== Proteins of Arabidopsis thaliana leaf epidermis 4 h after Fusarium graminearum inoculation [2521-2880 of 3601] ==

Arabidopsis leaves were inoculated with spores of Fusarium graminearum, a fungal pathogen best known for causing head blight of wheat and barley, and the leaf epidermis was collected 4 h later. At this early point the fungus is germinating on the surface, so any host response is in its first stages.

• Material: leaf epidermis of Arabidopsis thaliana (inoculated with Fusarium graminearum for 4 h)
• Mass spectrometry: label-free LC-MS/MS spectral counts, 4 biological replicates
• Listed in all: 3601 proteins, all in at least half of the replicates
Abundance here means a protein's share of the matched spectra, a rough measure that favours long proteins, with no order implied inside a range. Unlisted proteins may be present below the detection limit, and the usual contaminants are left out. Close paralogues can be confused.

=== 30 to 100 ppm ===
gene	accession	name
5FCL	Q8L539	5-formyltetrahydrofolate cyclo-ligase, mitochondrial
AAO2	Q7G192	Indole-3-acetaldehyde oxidase
ABA2	Q9C826	Xanthoxin dehydrogenase
ABC1K1	Q8RWG1	Protein ACTIVITY OF BC1 COMPLEX KINASE 1, chloroplastic
ABCB28	Q8LPQ6	ABC transporter B family member 28
ABCF3	Q8H0V6	ABC transporter F family member 3
ABCG12	Q9C8K2	ABC transporter G family member 12
ABCG22	Q93YS4	ABC transporter G family member 22
AGD5	Q9FL69	ADP-ribosylation factor GTPase-activating protein AGD5
AGD8	Q8H100	Probable ADP-ribosylation factor GTPase-activating protein AGD8
AGO1	O04379	Protein argonaute 1
AGO4	Q9ZVD5	Protein argonaute 4
AGT3	Q94AL9	Alanine--glyoxylate aminotransferase 2 homolog 2, mitochondrial
AOC1	Q9LS03	Allene oxide cyclase 1, chloroplastic
APF2	Q9LNJ3	Aspartyl protease family protein 2
APG3	Q8RX79	Peptide chain release factor APG3, chloroplastic
APL2	P55230	Glucose-1-phosphate adenylyltransferase large subunit 2, chloroplastic
ARP4	Q84M92	Actin-related protein 4
At1g02475	AT1G02475	Polyketide cyclase/dehydrase and lipid transport superfamily protein
At1g03350	AT1G03350	BSD domain-containing protein
At1g06550	Q9SHJ8	3-hydroxyisobutyryl-CoA hydrolase-like protein 5
At1g07700	Q9C5C5	Thioredoxin-like 4, chloroplastic
At1g08370	Q9SJF3	mRNA-decapping enzyme-like protein
At1g10510	AT1G10510	RNI-like superfamily protein
At1g12460	C0LGE4	Probable LRR receptor-like serine/threonine-protein kinase At1g12460
At1g20760	AT1G20760	Calcium-binding EF hand family protein
At1g21630	AT1G21630	Calcium-binding EF hand family protein
At1g23130	AT1G23130	Polyketide cyclase/dehydrase and lipid transport superfamily protein
At1g23180	AT1G23180	ARM repeat superfamily protein
At1g28350	F4HWL4	Tyrosine--tRNA ligase 2, cytoplasmic
At1g32220	Q9FVR6	Uncharacterized protein At1g32220, chloroplastic
At1g33680	AT1G33680	KH domain-containing protein
At1g35420	AT1G35420	alpha/beta-Hydrolases superfamily protein
At1g36050	AT1G36050	Endoplasmic reticulum vesicle transporter protein
At1g36730	Q9C8F1	Probable eukaryotic translation initiation factor 5-1
At1g43690	AT1G43690	ubiquitin interaction motif-containing protein
At1g44835	AT1G44835	YbaK/aminoacyl-tRNA synthetase-associated domain
At1g48610	Q94AD1	Putative DNA-binding protein At1g48610
At1g50020	AT1G50020	unknown protein
At1g51730	AT1G51730	Ubiquitin-conjugating enzyme family protein
At1g52600	AT1G52600	Peptidase S24/S26A/S26B/S26C family protein
At1g52670	AT1G52670	Single hybrid motif superfamily protein
At1g56700	AT1G56700	Peptidase C15, pyroglutamyl peptidase I-like
At1g57770	AT1G57770	FAD/NAD(P)-binding oxidoreductase family protein
At1g59960	AT1G59960	NAD(P)-linked oxidoreductase superfamily protein
At1g65270	AT1G65270	unknown protein
At1g65820	AT1G65820	microsomal glutathione s-transferase, putative
At1g66080	AT1G66080	unknown protein
At1g69340	AT1G69340	appr-1-p processing enzyme family protein
At1g71840	AT1G71840	transducin family protein / WD-40 repeat family protein
At1g72640	AT1G72640	NAD(P)-binding Rossmann-fold superfamily protein
At2g18330	AT2G18330	AAA-type ATPase family protein
At2g22795	AT2G22795	unknown protein
At2g23120	AT2G23120	Late embryogenesis abundant protein, group 6
At2g25280	AT2G25280	Protein MEMO1
At2g25310	AT2G25310	Protein of unknown function (DUF2012)
At2g26210	AT2G26210	Ankyrin repeat family protein
At2g26230	O04420	Uricase
At2g26340	AT2G26340	unknown protein.
At2g26780	AT2G26780	ARM repeat superfamily protein
At2g30695	AT2G30695	FUNCTIONS IN: molecular_function unknown
At2g30720	AT2G30720	Thioesterase/thiol ester dehydrase-isomerase superfamily protein
At2g33630	AT2G33630	NAD(P)-binding Rossmann-fold superfamily protein
At2g38770	AT2G38770	P-loop containing nucleoside triphosphate hydrolases superfamily protein
At2g47250	O22899	Probable pre-mRNA-splicing factor ATP-dependent RNA helicase DEAH3
At2g47710	AT2G47710	Adenine nucleotide alpha hydrolases-like superfamily protein
At3g02420	AT3G02420	unknown protein
At3g02480	AT3G02480	Late embryogenesis abundant protein (LEA) family protein
At3g02900	AT3G02900	unknown protein
At3g05600	AT3G05600	alpha/beta-Hydrolases superfamily protein
At3g07180	AT3G07180	GPI transamidase component PIG-S-related
At3g07460	AT3G07460	Protein of unknown function, DUF538
At3g07570	Q0WRW8	Cytochrome b561 and DOMON domain-containing protein At3g07570
At3g07670	AT3G07670	Rubisco methyltransferase family protein
At3g08780	AT3G08780	unknown protein
At3g09580	AT3G09580	FAD/NAD(P)-binding oxidoreductase family protein
At3g10130	Q9SR77	Heme-binding-like protein At3g10130, chloroplastic
At3g12010	AT3G12010	FUNCTIONS IN: molecular_function unknown
At3g12030	AT3G12030	Protein of unknown function DUF106, transmembrane
At3g12050	AT3G12050	Aha1 domain-containing protein
At3g15110	AT3G15110	unknown protein
At3g16220	AT3G16220	Predicted eukaryotic LigT
At3g16760	AT3G16760	Tetratricopeptide repeat (TPR)-like superfamily protein
At3g19990	AT3G19990	unknown protein
At3g20680	AT3G20680	Domain of unknown function (DUF1995)
At3g23450	AT3G23450	unknown protein
At3g28720	AT3G28720	unknown protein
At3g33530	AT3G33530	Transducin family protein / WD-40 repeat family protein
At3g58640	AT3G58640	Mitogen activated protein kinase kinase kinase-related
At3g59840	AT3G59840	unknown protein
At3g60810	AT3G60810	unknown protein
At4g01290	AT4G01290	unknown protein
At4g02370	AT4G02370	Protein of unknown function, DUF538
At4g10050	AT4G10050	esterase/lipase/thioesterase family protein
At4g13180	AT4G13180	NAD(P)-binding Rossmann-fold superfamily protein
At4g17260	AT4G17260	Lactate/malate dehydrogenase family protein
At4g27640	AT4G27640	ARM repeat superfamily protein
At4g28440	O49453	Uncharacterized protein At4g28440
At4g32930	AT4G32930	unknown protein
At4g33180	AT4G33180	alpha/beta-Hydrolases superfamily protein
At4g33500	Q93V88	Probable protein phosphatase 2C 62
At4g33640	Q8LBN7	Costars family protein At4g33640
At4g34215	Q8L9J9	Probable carbohydrate esterase At4g34215
At4g36210	AT4G36210	Protein of unknown function (DUF726)
At4g38550	AT4G38550	Arabidopsis phospholipase-like protein (PEARLI 4) family
At5g04710	AT5G04710	Zn-dependent exopeptidases superfamily protein
At5g08650	Q9FNM5	Translation factor GUF1 homolog, chloroplastic
At5g10730	AT5G10730	NAD(P)-binding Rossmann-fold superfamily protein
At5g11580	AT5G11580	Regulator of chromosome condensation (RCC1) family protein
At5g11700	AT5G11700	BEST Arabidopsis thaliana protein match is: glycine-rich protein (TAIR:AT4G32920.3)
At5g12410	AT5G12410	THUMP domain-containing protein
At5g14120	AT5G14120	Major facilitator superfamily protein
At5g16010	AT5G16010	3-oxo-5-alpha-steroid 4-dehydrogenase family protein
At5g18200	Q9FK51	ADP-glucose phosphorylase
At5g18430	Q5PNZ0	GDSL esterase/lipase At5g18430
At5g18800	Q8LGE7	NADH dehydrogenase [ubiquinone] 1 alpha subcomplex subunit 8-B
At5g19130	AT5G19130	GPI transamidase component family protein / Gaa1-like family protein
At5g19230	Q8GUL8	Uncharacterized GPI-anchored protein At5g19230
At5g27560	AT5G27560	Domain of unknown function (DUF1995)
At5g35970	AT5G35970	P-loop containing nucleoside triphosphate hydrolases superfamily protein
At5g38980	AT5G38980	unknown protein
At5g42100	Q9FHX5	Glucan endo-1,3-beta-glucosidase 10
At5g42770	AT5G42770	Maf-like protein
At5g45510	Q8VZC7	Probable disease resistance protein At5g45510
At5g52420	AT5G52420	unknown protein
At5g55450	AT5G55450	Bifunctional inhibitor/lipid-transfer protein/seed storage 2S albumin superfamily protein
At5g55610	AT5G55610	unknown protein
At5g58030	AT5G58030	Transport protein particle (TRAPP) component
At5g58110	AT5G58110	chaperone binding
At5g58410	Q9FGI1	E3 ubiquitin-protein ligase listerin
At5g58800	Q9LUX9	Probable NAD(P)H dehydrogenase (quinone) FQR1-like 3
At5g59140	AT5G59140	BTB/POZ domain-containing protein
At5g59480	AT5G59480	Haloacid dehalogenase-like hydrolase (HAD) superfamily protein
At5g59730	AT5G59730	exocyst subunit exo70 family protein H7
At5g62930	Q9FM04	GDSL esterase/lipase At5g62930
ATG8A	Q8LEM4	Autophagy-related protein 8a
ATJ2	P42825	Chaperone protein dnaJ 2
ATS3A	Q681K2	Embryo-specific protein ATS3A
BAG4	Q8RX71	BAG family molecular chaperone regulator 4
BGAL10	Q9FN08	Beta-galactosidase 10
BOB1	Q9LV09	Protein BOBBER 1
BSK2	Q9LS26	Serine/threonine-protein kinase BSK2
C/VIF1	F4HWQ8	Cell wall / vacuolar inhibitor of fructosidase 1
CAD1	Q9CAI3	Probable cinnamyl alcohol dehydrogenase 1
CALS10	Q9SJM0	Callose synthase 10
CBP20	Q9XFD1	Nuclear cap-binding protein subunit 2
CDS5	Q9M001	Phosphatidate cytidylyltransferase 5, chloroplastic
CLMP1	O48802	Protein CLMP1
CLPP2	Q9FN42	ATP-dependent Clp protease proteolytic subunit 2, mitochondrial
CLPP3	Q9SXJ6	ATP-dependent Clp protease proteolytic subunit 3, chloroplastic
CML10	P30187	Calmodulin-like protein 10
COAD	Q9ZPV8	Phosphopantetheine adenylyltransferase
COG8	Q84K25	Conserved oligomeric Golgi complex subunit 8
COR15A	Q42512	Protein COLD-REGULATED 15A, chloroplastic
CPA	Q8VYF5	N-carbamoylputrescine amidase
CPFTSY	O80842	Cell division protein FtsY homolog, chloroplastic
CPN60B2	Q9LJE4	Chaperonin 60 subunit beta 2, chloroplastic
CRR41	Q9C685	Protein CHLORORESPIRATORY REDUCTION 41, chloroplastic
CRRSP55	Q9LV60	Cysteine-rich repeat secretory protein 55
CSY2	Q9LXS6	Citrate synthase 2, peroxisomal
CTPA1	F4KHG6	Carboxyl-terminal-processing peptidase 1, chloroplastic
CUL1	Q94AH6	Cullin-1
CWINV3	Q67XZ3	Beta-fructofuranosidase, insoluble isoenzyme CWINV3
CXE5	Q9FX94	Probable carboxylesterase 5
CXXS1	Q8LDI5	Thioredoxin-like protein CXXS1
DAPB3	Q9FJ82	Dihydrodipicolinate reductase-like protein CRR1, chloroplastic
DCI1	Q9FHR8	Delta(3,5)-Delta(2,4)-dienoyl-CoA isomerase, peroxisomal
DGK5	Q9C5E5	Diacylglycerol kinase 5
DJ1F	Q9M1G8	DJ-1 protein homolog F
DRG3	Q9SVA6	Developmentally-regulated G-protein 3
DRT101	P57750	Phosphoacetylglucosamine mutase
EGC2	Q9ZV52	EG45-like domain containing protein 2
EGY1	Q949Y5	Probable zinc metalloprotease EGY1, chloroplastic
EHD1	Q94CF0	EH domain-containing protein 1
EIF(ISO)4G2	O82233	Eukaryotic translation initiation factor isoform 4G-2
EMB1187	O81024	Probable ethanolamine kinase
EMB2247	F4KE63	Valine--tRNA ligase, chloroplastic/mitochondrial 2
EMB2768	Q9M876	Tyrosine--tRNA ligase, chloroplastic/mitochondrial
ENO3	Q9ZW34	Cytosolic enolase 3
F3H	Q9S818	Naringenin,2-oxoglutarate 3-dioxygenase
FCLY	P57681	Farnesylcysteine lyase
FIP37	Q9ZSZ8	FKBP12-interacting protein of 37 kDa
FKBP12	Q8LGG0	Peptidyl-prolyl cis-trans isomerase FKBP12
FKBP15-2	Q38936	Peptidyl-prolyl cis-trans isomerase FKBP15-2
FLK	Q9SR13	Flowering locus K homology domain
FOLD4	O65271	Bifunctional protein FolD 4, chloroplastic
FSD3	Q9FMX0	Superoxide dismutase [Fe] 3, chloroplastic
GAPC1	P25858	Glyceraldehyde-3-phosphate dehydrogenase GAPC1, cytosolic
GCS1	F4HTM3	Mannosyl-oligosaccharide glucosidase GCS1
GEK1	Q9ZPQ3	D-aminoacyl-tRNA deacylase
GET3B	A1L4Y1	ATPase GET3B
GHR1	C0LGQ9	LRR receptor-like serine/threonine-protein kinase GHR1
GID8	Q84WK5	Protein GID8 homolog
GK3	Q94JM2	Guanylate kinase 3, chloroplastic
GLB1	Q9ZST4	Nitrogen regulatory protein P-II homolog
GLN1-1	Q56WN1	Glutamine synthetase cytosolic isozyme 1-1
GLP4	P94014	Germin-like protein subfamily 2 member 1
GN	Q42510	ARF guanine-nucleotide exchange factor GNOM
GPP2	Q8VZP1	(DL)-glycerol-3-phosphatase 2
GT20	Q9FHD8	Probable xyloglucan galactosyltransferase GT20
HLB1	Q9FHY8	Protein HLB1
HRD1B	Q6NPT7	ERAD-associated E3 ubiquitin-protein ligase HRD1B
HSR4	Q8VZG2	Protein HYPER-SENSITIVITY-RELATED 4
IDH2	P93032	Isocitrate dehydrogenase [NAD] regulatory subunit 2, mitochondrial
IPUT1	Q8GWB7	Inositol phosphorylceramide glucuronosyltransferase 1
ISPF	Q9CAK8	2-C-methyl-D-erythritol 2,4-cyclodiphosphate synthase, chloroplastic
KAS2	Q9C9P4	3-oxoacyl-[acyl-carrier-protein] synthase II, chloroplastic
LACS1	O22898	Long chain acyl-CoA synthetase 1
LCMT1	Q8VY08	Leucine carboxyl methyltransferase 1 homolog
LIF2	Q9ASP6	Heterogeneous nuclear ribonucleoprotein Q
LKR/SDH	Q9SMZ4	Alpha-aminoadipic semialdehyde synthase
LPCAT1	F4IDU4	Lysophospholipid acyltransferase 1
LRR1	Q9FPJ5	Leucine-rich repeat protein 1
LRX3	Q9T0K5	Leucine-rich repeat extensin-like protein 3
LSM5	Q9FKB0	Sm-like protein LSM5
LTD	Q8VY88	Protein LHCP TRANSLOCATION DEFECT
LYM2	O23006	LysM domain-containing GPI-anchored protein 2
LYSA1	Q949X7	Diaminopimelate decarboxylase 1, chloroplastic
MAG5	Q9FGK9	Protein transport protein SEC16A homolog
MAP1B	Q9FV52	Methionine aminopeptidase 1B, chloroplastic
MES10	Q8S9K8	Methylesterase 10
MES9	O23171	Methylesterase 9
MFL1	Q9FHX2	Protein MITOFERRINLIKE 1, chloroplastic
MKK2	Q9S7U9	Mitogen-activated protein kinase kinase 2
MNS1	Q9C512	Mannosyl-oligosaccharide 1,2-alpha-mannosidase MNS1
MOR1	Q94FN2	Protein MOR1
MORF9	Q9LPZ1	Multiple organellar RNA editing factor 9, chloroplastic
MOS14	Q8GUL2	Transportin MOS14
MPK18	Q9C5C0	Mitogen-activated protein kinase 18
MPPalpha2	O04308	Probable mitochondrial-processing peptidase subunit alpha-2, chloroplastic/mitochondrial
NAA10	Q9FKI4	N-terminal acetyltransferase A complex catalytic subunit NAA10
ND2	O05000	NADH-ubiquinone oxidoreductase chain 2
NDB1	Q1JPL4	External alternative NAD(P)H-ubiquinone oxidoreductase B1, mitochondrial
NDC1	Q8GXR9	Alternative NAD(P)H-ubiquinone oxidoreductase C1, chloroplastic/mitochondrial
ndhI	P56755	NAD(P)H-quinone oxidoreductase subunit I, chloroplastic
NIT2	P32962	Nitrilase 2
NUCL1	Q9FVQ1	Nucleolin 1
NUP155	F4HXV6	Nuclear pore complex protein NUP155
NUP98A	Q8RY25	Nuclear pore complex protein NUP98A
OPR2	Q8GYB8	12-oxophytodienoate reductase 2
PAB	Q94JY0	Protein IN CHLOROPLAST ATPASE BIOGENESIS, chloroplastic
PAE2	Q42134	Proteasome subunit alpha type-5-B
PAF2	O23712	Proteasome subunit alpha type-1-B
PAHX	Q9ZVF6	Phytanoyl-CoA dioxygenase
PAO5	Q9SU79	Probable polyamine oxidase 5
PAP10	Q8W4F1	Probable plastid-lipid-associated protein 10, chloroplastic
PAS2	Q8VZB2	Very-long-chain (3R)-3-hydroxyacyl-CoA dehydratase PASTICCINO 2
PATROL1	Q8RX56	Protein unc-13 homolog
PDCB1	Q9FNQ2	PLASMODESMATA CALLOSE-BINDING PROTEIN 1
PDIL5-1	Q8GYD1	Protein disulfide-isomerase 5-1
PDR2	Q9LT02	Probable manganese-transporting ATPase PDR2
PER29	Q9LSP0	Peroxidase 29
PERK1	Q9LV48	Proline-rich receptor-like protein kinase PERK1
PEX22	Q9LSX7	Peroxisome biogenesis protein 22
PFD4	Q9M4B5	Prefoldin subunit 4
PFD5	P57742	Prefoldin subunit 5
PFD6	Q2HIK4	Prefoldin subunit 6
PFK1	Q9M0F9	ATP-dependent 6-phosphofructokinase 1
PGLP2	Q8GWU0	Phosphoglycolate phosphatase 2
PI4KA1	Q9SXA1	Phosphatidylinositol 4-kinase alpha 1
PIP1.4	Q39196	Probable aquaporin PIP1-4
PIRL4	Q9SVW8	Plant intracellular Ras-group-related LRR protein 4
PIRL9	Q8VYG9	Plant intracellular Ras-group-related LRR protein 9
PLP2	O48723	Patatin-like protein 2
PMRT15	Q8GWT4	Protein arginine N-methyltransferase 1.5
PNSL3	Q9SGH4	Photosynthetic NDH subunit of lumenal location 3, chloroplastic
PPH1	P49599	Protein phosphatase 2C 57
PPX1	P48529	Serine/threonine-protein phosphatase PP-X isozyme 1
PRA1B1	Q9LYN0	PRA1 family protein B1
PRT6	F4KCC2	E3 ubiquitin-protein ligase PRT6
PSAT2	Q9SHP0	Phosphoserine aminotransferase 2, chloroplastic
PUB13	Q9SNC6	U-box domain-containing protein 13
PUMP5	Q9SJY5	Mitochondrial uncoupling protein 5
PUR3	P52422	Phosphoribosylglycinamide formyltransferase, chloroplastic
PUX9	Q4V3D3	Plant UBX domain-containing protein 9
PVA11	Q8VZ95	Vesicle-associated protein 1-1
PVA21	Q9LVU1	Vesicle-associated protein 2-1
QCR6-1	Q0WWE3	Cytochrome b-c1 complex subunit 6-1, mitochondrial
QUA2	Q9C9Q8	Probable pectin methyltransferase QUA2
QUA3	Q93W95	Probable pectin methyltransferase QUA3
RAB18	P30185	Dehydrin Rab18
RABA1C	Q9FK68	Ras-related protein RABA1c
RABA1D	Q9SN35	Ras-related protein RABA1d
RABD1	Q9ZRE2	Ras-related protein RABD1
RABE1D	Q9LZD4	Ras-related protein RABE1d
RABG3E	Q9XI98	Ras-related protein RABG3e
RAF24	O64768	RAF-like serine/threonine-protein kinase 24
RANGAP2	Q9M651	RAN GTPase-activating protein 2
RBL15	Q8LB17	Rhomboid-like protein 15
RBP45C	Q93W34	Polyadenylate-binding protein RBP45C
RBSK	A1A6H3	Ribokinase
RD19C	Q9SUL1	Probable cysteine protease RD19C
REC1	F4HS99	Protein REDUCED CHLOROPLAST COVERAGE 1
RER2	Q9C9Z3	Protein RETICULATA-RELATED 2, chloroplastic
RH12	Q9M2E0	DEAD-box ATP-dependent RNA helicase 12
RH20	Q9C718	DEAD-box ATP-dependent RNA helicase 20
RHIP1	Q84K90	RGS1-HXK1-interacting protein 1
RIBA2	Q6NLQ7	Monofunctional riboflavin biosynthesis protein RIBA 2, chloroplastic
RIN1	Q9FMR9	RuvB-like protein 1
RIN4	Q8GYN5	RPM1-interacting protein 4
RP1	O49562	Pyruvate, phosphate dikinase regulatory protein 1, chloroplastic
RPL19A	Q9SRX2	Large ribosomal subunit protein eL19x
rpl22	P56795	Large ribosomal subunit protein uL22c
RPL24	P92959	Large ribosomal subunit protein uL24c
RPL36A	O80929	Large ribosomal subunit protein eL36z
RPP8L4	Q9FJK8	Probable disease resistance RPP8-like protein 4
rps19	P56808	Small ribosomal subunit protein uS19c
RPS20	Q9ASV6	Small ribosomal subunit protein bS20c
RPS23A	Q9SF35	Small ribosomal subunit protein uS12z
RPS25B	Q9SIK2	Small ribosomal subunit protein eS25y
RPS27AB	P59232	Ubiquitin-ribosomal protein eS31y fusion protein
RPT4A	Q9SEI3	26S proteasome regulatory subunit 10B homolog A
RRA3	Q9LN62	Arabinosyltransferase RRA3
RS41	P92966	Serine/arginine-rich splicing factor RS41
RTNLB5	O82352	Reticulon-like protein B5
SAT3	Q39218	Serine acetyltransferase 3, mitochondrial
SBT1.6	O49607	Subtilisin-like protease SBT1.6
SCPL29	Q949Q7	Serine carboxypeptidase-like 29
SCPL34	Q0WPR4	Serine carboxypeptidase-like 34
SE	Q9ZVD0	Serrate RNA effector molecule
SEC221	Q94AU2	25.3 kDa vesicle transport protein SEC22-1
SEC3A	Q9SX85	Exocyst complex component SEC3A
SNAP33	Q9S7P9	SNAP25 homologous protein SNAP33
SPHK1	Q8L7L1	Sphingosine kinase 1
SSL7	Q9SD04	Protein STRICTOSIDINE SYNTHASE-LIKE 7
SSL9	Q9M1J6	Protein STRICTOSIDINE SYNTHASE-LIKE 9
SWEETIE	F4HRS2	Protein SWEETIE
SYP122	Q9SVC2	Syntaxin-122
SYP51	Q9SA23	Syntaxin-51
TGG3	Q3E8E5	Putative myrosinase 3
TH1	Q5M731	Thiamine biosynthetic bifunctional enzyme TH1, chloroplastic
TIC	Q94KE2	Protein TIME FOR COFFEE
TMK3	Q9SIT1	Receptor-like kinase TMK3
TMN3	Q9ZPS7	Transmembrane 9 superfamily member 3
TMN4	Q9FHT4	Transmembrane 9 superfamily member 4
TNO1	F4I9A2	Trans-Golgi network-localized SYP41-interacting protein 1
TOC33	O23680	Translocase of chloroplast 33, chloroplastic
TOM2AH1	Q9SVU4	Tetraspanin-20
TOM40-1	Q9LHE5	Mitochondrial import receptor subunit TOM40-1
TRE1	Q9SU50	Trehalase
TRM112A	Q8LFJ5	Multifunctional methyltransferase subunit TRM112 homolog A
TRM9	Q94A09	tRNA (carboxymethyluridine(34)-5-O)-methyltransferase
TRS120	Q9FY61	Trafficking protein particle complex II-specific subunit 120 homolog
TTG1	Q9XGN1	Protein TRANSPARENT TESTA GLABRA 1
UBP1A	Q9SYG4	Oligouridylate-binding protein 1A
UBP4	Q8LAM0	Ubiquitin carboxyl-terminal hydrolase 4
UGT71C4	Q9LML6	Flavonol 3-O-glucosyltransferase UGT71C4
UGT85A5	Q9LMF0	UDP-glycosyltransferase 85A5
UGT87A1	O64732	UDP-glycosyltransferase 87A1
UGT87A2	O64733	UDP-glycosyltransferase 87A2
UKL1	Q9FKS0	Uridine/cytidine kinase UKL1, chloroplastic
URE	Q9SR52	Urease
UROS	O48721	Uroporphyrinogen-III synthase, chloroplastic
UXS1	Q8VZC0	UDP-glucuronic acid decarboxylase 1
VAMP721	Q9ZTW3	Vesicle-associated membrane protein 721
VPS2.1	Q9SKI2	Vacuolar protein sorting-associated protein 2 homolog 1
VPS51	Q0WQ75	Vacuolar protein sorting-associated protein 51 homolog
VPS9A	Q9LT31	Vacuolar protein sorting-associated protein 9A
VTE4	Q9ZSK1	Tocopherol O-methyltransferase, chloroplastic
ycf4	P56788	Photosystem I assembly protein Ycf4